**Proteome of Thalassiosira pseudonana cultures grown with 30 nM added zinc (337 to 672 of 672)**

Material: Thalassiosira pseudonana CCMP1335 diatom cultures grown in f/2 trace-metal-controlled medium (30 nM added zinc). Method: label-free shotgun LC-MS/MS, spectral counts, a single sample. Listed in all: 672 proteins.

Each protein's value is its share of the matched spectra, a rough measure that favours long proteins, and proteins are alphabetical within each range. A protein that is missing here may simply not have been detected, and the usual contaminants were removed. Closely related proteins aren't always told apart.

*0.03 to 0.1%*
  AAT1_2 (Aspartate aminotransferase)
  ALD2 (Aldehyde dehydrogenase)
  ASA (Aspartate-ammonia ligase)
  ASDH (aspartate-semialdehyde dehydrogenase)
  ASL (Argininosuccinate lyase)
  cdc48-2 (Cell division cycle protein 48)
  DAD1 (dihydroxy-acid dehydratase)
  EAR1 (Enoyl-reductase)
  GAPD2 (Glyceraldehyde-3-phosphate dehydrogenase)
  GcpE (4-hydroxy-3-methylbut-2-en-1-yl diphosphate synthase (ferredoxin), chloroplastic)
  GDCT (Aminomethyltransferase)
  HSP70_3 (Heat shock protein, HSP70, hsc70)
  Lhca2 (Fucoxanthin chl a/c protein, lhca clade)
  Lhcf7 (Fucoxanthin chlorophyll a/c light-harvesting protein, major type)
  MCT1 (Malonyl coa-acyl carrier protein transacylase)
  MHMT1 (Methionine synthase)
  PbgD (Porphobilinogen deaminase, chloroplastic)
  PDHA1 (pyruvate dehydrogenase (acetyl-transferring))
  PDHB1 (Pyruvate dehydrogenase E1 component subunit beta)
  PGD1 (6-phosphogluconate dehydrogenase, decarboxylating)
  PMM1 (Phosphomannomutase)
  PSA5 (Proteasome subunit alpha type)
  psbE (Cytochrome b559 subunit alpha)
  PURA (Adenylosuccinate synthetase)
  PYK1 (Pyruvate kinase)
  risp1 (Cytochrome b-c1 complex subunit Rieske, mitochondrial)
  RL24 (RL24, ribosomal protein 24 60S large ribosomal subunit)
  RL26 (50S ribosomal protein L24, chloroplastic)
  RL34 (RL34, ribosomal protein 34 60S large ribosomal subunit)
  RL38 (RL38, ribosomal protein 38 60S large ribosomal subunit)
  RPN1 (26S proteasome regulatory subunit RPN1 2)
  RPT4 (26S proteasome ATPase regulatory subunit)
  RS13 (RS13, ribosomal protein 13 40S small ribosomal subunit)
  RS15B (RS15B, ribosomal protein 15B 40S small ribosomal subunit)
  RS19 (Small ribosomal subunit protein eS19)
  RS23 (RS23, ribosomal protein 23 40S small ribosomal subunit)
  RS25 (40S ribosomal protein S25)
  RS26 (40S ribosomal protein S26)
  RS7 (40S ribosomal protein S7)
  SCS2 (Succinate--CoA ligase)
  SEC61-1 (Protein translocase complex subunit)
  THAPSDRAFT_10647 (Uncharacterized protein)
  THAPSDRAFT_10661 (Uncharacterized protein)
  THAPSDRAFT_20613 (Orn/DAP/Arg decarboxylase 2 N-terminal domain-containing protein)
  THAPSDRAFT_20637 (TNase-like domain-containing protein)
  THAPSDRAFT_20797 (Methyltransferase type 11 domain-containing protein)
  THAPSDRAFT_20965 (Uncharacterized protein)
  THAPSDRAFT_21058 (Uncharacterized protein)
  THAPSDRAFT_21306 (Cytochrome c-552/DMSO reductase-like haem-binding domain-containing protein)
  THAPSDRAFT_2160 (CS domain-containing protein)
  THAPSDRAFT_22117 (Uncharacterized protein)
  THAPSDRAFT_22208 (Aminotransferase class V domain-containing protein)
  THAPSDRAFT_22432 (Ubiquitin-conjugating enzyme e2-16kda, ubiquitin protein ligase)
  THAPSDRAFT_22546 (Membrane insertase YidC/Oxa/ALB C-terminal domain-containing protein)
  THAPSDRAFT_22770 (Probable threonine--tRNA ligase, cytoplasmic)
  THAPSDRAFT_22863 (Peptidase M16C associated domain-containing protein)
  THAPSDRAFT_23191 (Uncharacterized protein)
  THAPSDRAFT_23855 (Uncharacterized protein)
  THAPSDRAFT_23960 (Uncharacterized protein)
  THAPSDRAFT_24247 (Uncharacterized protein)
  THAPSDRAFT_24864 (ATP synthase subunit b)
  THAPSDRAFT_24914 (20 kDa chaperonin, chloroplastic)
  THAPSDRAFT_25295 (Peptidase M11 gametolysin domain-containing protein)
  THAPSDRAFT_25299 (Nitrate reductase)
  THAPSDRAFT_25507 (Glycoside hydrolase family 5 domain-containing protein)
  THAPSDRAFT_25787 (NAD(P)-binding domain-containing protein)
  THAPSDRAFT_26002 (NADH dehydrogenase)
  THAPSDRAFT_261275 (Uncharacterized protein)
  THAPSDRAFT_262032 (Uncharacterized protein)
  THAPSDRAFT_262506 (PBP domain-containing protein)
  THAPSDRAFT_262849 (Chromate transporter)
  THAPSDRAFT_26366 (Oxoglutarate/malate translocator)
  THAPSDRAFT_264946 (MI domain-containing protein)
  THAPSDRAFT_2669 (3-hydroxyisobutyrate dehydrogenase)
  THAPSDRAFT_268775 (Transmembrane 9 superfamily member)
  THAPSDRAFT_268875 (3-isopropylmalate dehydrogenase)
  THAPSDRAFT_269348 (inorganic diphosphatase)
  THAPSDRAFT_269557 (NAD(P)-binding domain-containing protein)
  THAPSDRAFT_26957 (J domain-containing protein)
  THAPSDRAFT_269866 (Glutathione s-transferase)
  THAPSDRAFT_270261 (Thioredoxin domain-containing protein)
  THAPSDRAFT_270271 (Redoxin domain-containing protein)
  THAPSDRAFT_270280 (Delta-aminolevulinic acid dehydratase)
  THAPSDRAFT_270321 (3-oxoacyl-[acyl-carrier-protein] reductase)
  THAPSDRAFT_270338 (Cysteine synthase)
  THAPSDRAFT_29217 (Ribosomal protein eL8/eL30/eS12/Gadd45 domain-containing protein)
  THAPSDRAFT_29314 (Cytosol aminopeptidase domain-containing protein)
  THAPSDRAFT_29850 (NADH dehydrogenase [ubiquinone] flavoprotein 1, mitochondrial)
  THAPSDRAFT_31084 (40S ribosomal protein S14)
  THAPSDRAFT_31535 (peptidylprolyl isomerase)
  THAPSDRAFT_3258 (Photosystem II Psb27 protein)
  THAPSDRAFT_33780 (Ubiquitin-like domain-containing protein)
  THAPSDRAFT_33855 (peptidylprolyl isomerase)
  THAPSDRAFT_3393 (Formate/nitrite transporter family member)
  THAPSDRAFT_34044 (DNA-binding protein)
  THAPSDRAFT_34303 (Translation elongation factor-1-alpha)
  THAPSDRAFT_3463 (Uncharacterized protein)
  THAPSDRAFT_34864 (peptidylprolyl isomerase)
  THAPSDRAFT_36631 (UDP-N-acetylglucosamine diphosphorylase)
  THAPSDRAFT_37338 (Thioredoxin domain-containing protein)
  THAPSDRAFT_37809 (40S ribosomal protein S17)
  THAPSDRAFT_3817 (Uncharacterized protein)
  THAPSDRAFT_38449 (Uncharacterized protein)
  THAPSDRAFT_39173 (V-type h-atpase subunit)
  THAPSDRAFT_40496 (Transmembrane 9 superfamily member)
  THAPSDRAFT_40788 (RmlD-like substrate binding domain-containing protein)
  THAPSDRAFT_40894 (J domain-containing protein)
  THAPSDRAFT_41632 (Peptidase A1 domain-containing protein)
  THAPSDRAFT_42515 (RNA helicase)
  THAPSDRAFT_4385 (Uncharacterized protein)
  THAPSDRAFT_4439 (Cathepsin propeptide inhibitor domain-containing protein)
  THAPSDRAFT_4536 (Uncharacterized protein)
  THAPSDRAFT_4830 (The actin binding protein cofilin-like protein)
  THAPSDRAFT_4946 (Uncharacterized protein)
  THAPSDRAFT_508 (Uncharacterized protein)
  THAPSDRAFT_5851 (Galactose oxidase)
  THAPSDRAFT_649 (RNA helicase)
  THAPSDRAFT_8028 (Uncharacterized protein)
  THAPSDRAFT_8713 (Uncharacterized protein)
  THAPSDRAFT_8968 (Proteasome activator PA28 C-terminal domain-containing protein)
  THAPSDRAFT_bd1806 (Aminotransferase)
  THAPS_269258 (Uncharacterized protein)
  TKT1 (transketolase)
  Tpt2 (Triose or hexose phosphate/phosphate translocator)
  trpAB (Tryptophan synthase)
  Trx-f (Thioredoxin f)
  UGDH1 (UDP-glucose 6-dehydrogenase)
  URE (Urease)
  ycf4 (Photosystem I assembly protein Ycf4)

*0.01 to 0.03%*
  ANS1 (asparagine synthase (glutamine-hydrolyzing))
  atp8 (ATPase subunit 8)
  atpE (ATP synthase epsilon chain, chloroplastic)
  cbbX (Rubisco expression protein)
  clpA (Member of the clp superfamily, large regulatory subunit)
  COP2 (Coatomer subunit beta)
  COP5 (Coatomer subunit delta)
  cox1 (Cytochrome c oxidase subunit 1)
  Lhcf4 (Fucoxanthin chlorophyll a/c protein 4)
  pabA (Polyadenylate-binding protein)
  petD (Cytochrome b6-f complex subunit 4)
  PFK1 (6-phosphofructokinase)
  PGK5 (Phosphoglycerate kinase)
  PPI1 (Peptidyl-prolyl cis-trans isomerase)
  PSA1 (Proteasome subunit alpha type)
  PSA3 (Proteasome subunit alpha type)
  PSA6 (26S proteasome subunit)
  rpl16 (Large ribosomal subunit protein uL16c)
  rpl2 (Large ribosomal subunit protein uL2c)
  rps2 (Small ribosomal subunit protein uS2c)
  rps5 (Small ribosomal subunit protein uS5c)
  rps7 (Small ribosomal subunit protein uS7c)
  RS15A (RS15A, ribosomal protein 15 40S small ribosomal subunit)
  RS20 (RS20, ribosomal protein 20 40S small ribosomal subunit)
  RS24 (RS24, ribosomal protein 24 40S small ribosomal subunit)
  RS27 (RS27, ribosomal protein 27 40S small ribosomal subunit)
  SDH1 (Succinate dehydrogenase [ubiquinone] iron-sulfur subunit, mitochondrial)
  TAL1_1 (Transaldolase)
  THAPSDRAFT_10189 (PDZ domain-containing protein)
  THAPSDRAFT_10219 (Rhamnosyl O-methyltransferase)
  THAPSDRAFT_11175 (Mitofilin)
  THAPSDRAFT_11822 (Photosynthesis system II assembly factor Ycf48/Hcf136-like domain-containing protein)
  THAPSDRAFT_12152 (Nodulation protein E)
  THAPSDRAFT_1254 (Chalcone isomerase domain-containing protein)
  THAPSDRAFT_1339 (Uncharacterized protein)
  THAPSDRAFT_16169 (Dehydrogenase E1 component domain-containing protein)
  THAPSDRAFT_1880 (AMP-dependent synthetase/ligase domain-containing protein)
  THAPSDRAFT_1896 (Uncharacterized protein)
  THAPSDRAFT_1981 (Chromatin target of PRMT1 protein C-terminal domain-containing protein)
  THAPSDRAFT_20810 (Uncharacterized protein)
  THAPSDRAFT_20866 (Uncharacterized protein)
  THAPSDRAFT_21043 (Uncharacterized protein)
  THAPSDRAFT_21258 (AAA+ ATPase domain-containing protein)
  THAPSDRAFT_21260 (Uncharacterized protein)
  THAPSDRAFT_21414 (Uncharacterized protein)
  THAPSDRAFT_21517 (NAD(P)-binding domain-containing protein)
  THAPSDRAFT_21600 (Mesencephalic astrocyte-derived neurotrophic factor homolog)
  THAPSDRAFT_21710 (Uncharacterized protein)
  THAPSDRAFT_21813 (Branched-chain-amino-acid transaminase)
  THAPSDRAFT_21887 (Uncharacterized protein)
  THAPSDRAFT_21972 (Gfo/Idh/MocA-like oxidoreductase N-terminal domain-containing protein)
  THAPSDRAFT_21978 (acetylglutamate kinase)
  THAPSDRAFT_22109 (Uncharacterized protein)
  THAPSDRAFT_22276 (H/ACA ribonucleoprotein complex subunit)
  THAPSDRAFT_22734 (Uncharacterized protein)
  THAPSDRAFT_22820 (Choline transporter-like protein)
  THAPSDRAFT_22899 (Uncharacterized protein)
  THAPSDRAFT_23036 (Ion transport domain-containing protein)
  THAPSDRAFT_2311 (Uncharacterized protein)
  THAPSDRAFT_23142 (Amino acid transporter transmembrane domain-containing protein)
  THAPSDRAFT_23818 (Uncharacterized protein)
  THAPSDRAFT_23931 (Methyltransferase type 11 domain-containing protein)
  THAPSDRAFT_24060 (Gfo/Idh/MocA-like oxidoreductase N-terminal domain-containing protein)
  THAPSDRAFT_24146 (TOG domain-containing protein)
  THAPSDRAFT_24220 (Uncharacterized protein)
  THAPSDRAFT_24491 (Uncharacterized protein)
  THAPSDRAFT_24506 (Uncharacterized protein)
  THAPSDRAFT_25062 (Uncharacterized protein)
  THAPSDRAFT_25182 (Uncharacterized protein)
  THAPSDRAFT_25837 (Aminoglycoside phosphotransferase domain-containing protein)
  THAPSDRAFT_25912 (WSC domain-containing protein)
  THAPSDRAFT_260835 (Alkaline phosphatase)
  THAPSDRAFT_261381 (Canine-like rab-type small G protein)
  THAPSDRAFT_26140 (JAB1/MPN/MOV34 metalloenzyme domain-containing protein)
  THAPSDRAFT_261756 (Membrane alanine aminopeptidase)
  THAPSDRAFT_262564 (V-type h-atpase subunit)
  THAPSDRAFT_262575 (Dihydroorotate dehydrogenase (fumarate))
  THAPSDRAFT_26436 (oligopeptidase A)
  THAPSDRAFT_268958 (Uncharacterized protein)
  THAPSDRAFT_269556 (RNA helicase)
  THAPSDRAFT_270281 (protochlorophyllide reductase)
  THAPSDRAFT_270346 (Uroporphyrinogen decarboxylase)
  THAPSDRAFT_27557 (ABC transporter)
  THAPSDRAFT_27836 (chitin synthase)
  THAPSDRAFT_28592 (Homoserine kinase)
  THAPSDRAFT_28682 (CCT-theta)
  THAPSDRAFT_29232 (Lysine--tRNA ligase)
  THAPSDRAFT_3018 (Phosphoserine transaminase)
  THAPSDRAFT_31516 (Nucleolar protein 56)
  THAPSDRAFT_31818 (Mitochondriale tricarboxylate carrier protein)
  THAPSDRAFT_32022 (Band 7 domain-containing protein)
  THAPSDRAFT_3448 (guanylate kinase)
  THAPSDRAFT_34592 (ferredoxin--NADP(+) reductase)
  THAPSDRAFT_3481 (Uncharacterized protein)
  THAPSDRAFT_36107 (Uncharacterized protein)
  THAPSDRAFT_36431 (peptidylprolyl isomerase)
  THAPSDRAFT_37443 (Acireductone dioxygenase)
  THAPSDRAFT_38890 (Mitochondrial carrier protein)
  THAPSDRAFT_38925 (40S ribosomal protein S28)
  THAPSDRAFT_40713 (Superoxide dismutase)
  THAPSDRAFT_40868 (Transmembrane 9 superfamily member)
  THAPSDRAFT_42475 (Succinate dehydrogenase [ubiquinone] flavoprotein subunit, mitochondrial)
  THAPSDRAFT_4270 (Phospholipid scramblase)
  THAPSDRAFT_43150 (VTC domain-containing protein)
  THAPSDRAFT_4700 (Uncharacterized protein)
  THAPSDRAFT_4875 (pyruvate kinase)
  THAPSDRAFT_4985 (Peptidase M10 metallopeptidase domain-containing protein)
  THAPSDRAFT_7607 (Arsenite methyltransferase)
  THAPSDRAFT_8426 (Mitochondrial carrier protein)
  THAPSDRAFT_887 (Bromo domain-containing protein)
  THAPSDRAFT_9467 (NAD(P)-binding domain-containing protein)
  THAPSDRAFT_9511 (Adenylate kinase)
  THAPSDRAFT_9776 (Uncharacterized protein)
  THAPSDRAFT_9795 (Uncharacterized protein)
  THAPSDRAFT_9852 (Signal peptidase complex subunit 3)
  THAPSDRAFT_bd1757 (DUF305 domain-containing protein)
  THAPSDRAFT_bd1880 (Chitin-binding type-3 domain-containing protein)
  THAPSDRAFT_bd258 (Uncharacterized protein)
  THAPSDRAFT_bd298 (ABM domain-containing protein)
  THAPS_19298 (F-type H-ATPase delta subunit)
  THAPS_23452 (EF-hand domain-containing protein)
  THAPS_23556 (DUF7495 domain-containing protein)
  THAPS_263081 (L domain-like protein)
  THAPS_29008 (Bifunctional aspartokinase/homoserine dehydrogenase)
  THAPS_29053 (V-type proton ATPase subunit C)
  THAPS_35409 (Cytochrome c peroxidase, mitochondrial)
  THAPS_41433 (Glutathione reductase)
  THAPS_7322 (protein-synthesizing GTPase)

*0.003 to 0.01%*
  APB1 (Beta subunit of tetrameric clathrin adaptor complex AP1)
  ChlH1 (magnesium chelatase)
  FCP_1 (Uncharacterized protein)
  LEU2 (3-isopropylmalate dehydratase)
  Lhcr12 (Fucoxanthin chlorophyll a/c protein)
  nad7 (NADH dehydrogenase subunit 7)
  NTT1 (ADP,ATP carrier protein)
  PSA4 (Proteasome subunit alpha type)
  psaE (Subunit IV of photosystem I)
  PSB6 (Proteasome subunit beta)
  PSB_3 (Proteasome subunit beta)
  rpl3 (Large ribosomal subunit protein uL3c)
  RPN11 (26S proteasome regulatory subunit)
  RPN2 (26S proteasome regulatory subunit Rpn2 26S subunit, non-atpase)
  RPN3 (26S proteasome regulatory subunit 3)
  RPN5 (26S proteasome regulatory subunit rpn5)
  RPN8 (26S proteasome regulatory subunit 8)
  rps12 (Small ribosomal subunit protein uS12c)
  rps20 (Small ribosomal subunit protein bS20c)
  rps4 (Small ribosomal subunit protein uS4c)
  rps9 (Small ribosomal subunit protein uS9c)
  RPT5 (26S proteasome ATPase regulatory subunit)
  SMT1 (Methyltransferase)
  THAPSDRAFT_1219 (Plastid lipid-associated protein/fibrillin conserved domain-containing protein)
  THAPSDRAFT_12234 (Uncharacterized protein)
  THAPSDRAFT_12695 (Glycosyl transferase 48 domain-containing protein)
  THAPSDRAFT_12810 (Importin beta-1 subunit-like protein)
  THAPSDRAFT_1738 (ATP-dependent Clp protease proteolytic subunit)
  THAPSDRAFT_20607 (Chorismate synthase)
  THAPSDRAFT_20786 (SCP domain-containing protein)
  THAPSDRAFT_20804 (CP12 domain-containing protein)
  THAPSDRAFT_20889 (Amino acid transporter transmembrane domain-containing protein)
  THAPSDRAFT_21592 (WSC domain-containing protein)
  THAPSDRAFT_22049 (Uncharacterized protein)
  THAPSDRAFT_22118 (Casein kinase I)
  THAPSDRAFT_22162 (Uncharacterized protein)
  THAPSDRAFT_22243 (Uncharacterized protein)
  THAPSDRAFT_22349 (Uncharacterized protein)
  THAPSDRAFT_22473 (Aliphatic amidase)
  THAPSDRAFT_22521 (Uncharacterized protein)
  THAPSDRAFT_22592 (CBS domain-containing protein)
  THAPSDRAFT_22623 (WW domain-containing protein)
  THAPSDRAFT_23050 (Coatomer subunit zeta)
  THAPSDRAFT_24245 (Uncharacterized protein)
  THAPSDRAFT_260900 (glutamine--tRNA ligase)
  THAPSDRAFT_26191 (asparagine--tRNA ligase)
  THAPSDRAFT_262567 (Aldo-keto reductase)
  THAPSDRAFT_26686 (Serine-threonine kinase receptor-associated protein)
  THAPSDRAFT_267922 (Proteasome subunit beta)
  THAPSDRAFT_268080 (NTF2 domain-containing protein)
  THAPSDRAFT_269399 (serine--tRNA ligase)
  THAPSDRAFT_269704 (Threonine synthase)
  THAPSDRAFT_270017 (Fe2OG dioxygenase domain-containing protein)
  THAPSDRAFT_270227 (Plastid division protein FtsZ)
  THAPSDRAFT_27273 (Methylenetetrahydrofolate reductase)
  THAPSDRAFT_32223 (At-like rab-type small G protein)
  THAPSDRAFT_3323 (Uncharacterized protein)
  THAPSDRAFT_33859 (NAD(P) transhydrogenase, mitochondrial)
  THAPSDRAFT_37442 (H/ACA ribonucleoprotein complex subunit 2)
  THAPSDRAFT_37444 (Sterol-c-methyltransferase)
  THAPSDRAFT_39149 (HSP90 domain-containing protein)
  THAPSDRAFT_4160 (dolichyl-diphosphooligosaccharide--protein glycotransferase)
  THAPSDRAFT_4168 (Uncharacterized protein)
  THAPSDRAFT_4225 (Uncharacterized protein)
  THAPSDRAFT_42867 (Cytochrome c1)
  THAPSDRAFT_4516 (Uncharacterized protein)
  THAPSDRAFT_4748 (Chlorophyll synthase)
  THAPSDRAFT_6089 (Uncharacterized protein)
  THAPSDRAFT_6139 (Uncharacterized protein)
  THAPSDRAFT_711 (Sodium dependent bile acid symporter)
  THAPSDRAFT_7704 (Rhodanese domain-containing protein)
  THAPSDRAFT_8472 (Serine aminopeptidase S33 domain-containing protein)
  THAPSDRAFT_9679 (mannose-6-phosphate isomerase)
  THAPSDRAFT_9943 (Uncharacterized protein)
  THAPSDRAFT_bd937 (Chalcone isomerase domain-containing protein)
  THAPS_269937 (Aminopeptidase)
  THAPS_35239 (Spliceosome associated factor 3b, subunit 3 130kD spliceosome associated protein)
  TpSec4b (Rab-type small G protein)
  VAT3 (V-type proton ATPase subunit)